Arabidopsis thaliana ADF2 (Actin-depolymerizing factor 2)

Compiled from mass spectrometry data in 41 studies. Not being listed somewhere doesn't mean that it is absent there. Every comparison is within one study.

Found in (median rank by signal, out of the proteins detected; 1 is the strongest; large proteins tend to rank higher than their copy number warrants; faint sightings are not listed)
* leaf — #940 of 2400 (6 studies, 540 to 2000)
* seedling — #1300 of 4300 (13 studies, middle half 1000 to 1800)
* root — #1700 of 5700 (6 studies, 960 to 3000)
* shoot — #1600 of 5200 (4 studies, 1100 to 2100)
* seed — #2000 of 7800 (1 study)
* cultured cells — #1400 of 3500 (3 studies, 1300 to 1900)
* rosette — #1600 of 4000 (2 studies, 1500 to 1700)
* seedling (Arabidopsis thaliana with Actinacidiphila cocklensis) — #1200 of 2400 (1 study)
* seedling (Arabidopsis thaliana with Actinacidiphila bryophytorum) — #1200 of 2400 (1 study)
* cell suspension culture — #1900 of 4800 (1 study)
* whole plant — #2200 of 4600 (4 studies, 1300 to 4100)
* leaf epidermis (Arabidopsis thaliana with Fusarium graminearum) — #2000 of 3600 (1 study)
* leaf epidermis — #2000 of 3700 (1 study)

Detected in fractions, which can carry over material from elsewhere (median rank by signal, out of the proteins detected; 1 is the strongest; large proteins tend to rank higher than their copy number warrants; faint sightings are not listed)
* cell suspension culture, soluble fraction — #160 of 6000 (1 study)
* seed, polysomes — #1400 of 6400 (1 study)
* seed, monosomes — #1400 of 6300 (1 study)

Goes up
* carbon starvation vs control with carbon — Arabidopsis thaliana Col-0 plants — 1.7× (n=4)
* carbon starvation vs control with carbon, in atg5 knockout — Arabidopsis thaliana plants — 2× (n=4)
* nitrogen starvation vs control with nitrogen, in atg5 knockout — Arabidopsis thaliana plants — 1.6× (n=4)
* carbon starvation vs control with carbon, in atg7 knockout — Arabidopsis thaliana plants — 1.6× (n=4); this study has 3 more such comparisons

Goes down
* pNHP1 line vs wild type — leaves of 28-day-old Arabidopsis thaliana plants — 1.7× (n=3)
* pNHP2 line vs wild type — leaves of 28-day-old Arabidopsis thaliana plants — 2.4× (n=3)
* G. diazotrophicus PAL5 volatiles (21 days) vs no volatiles — roots of Arabidopsis thaliana seedlings — 2× (n=3)

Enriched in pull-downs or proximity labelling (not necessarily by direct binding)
* TurboID-ROP6 pull-down vs TurboID-YFP alone, both IAA-treated — streptavidin pull-downs from 7-day-old Arabidopsis thaliana seedlings expressing TurboID-Venus-ROP6 vs streptavidin pull-downs from 7-day-old Arabidopsis thaliana seedlings expressing TurboID-YFP — 2.6× (n=3)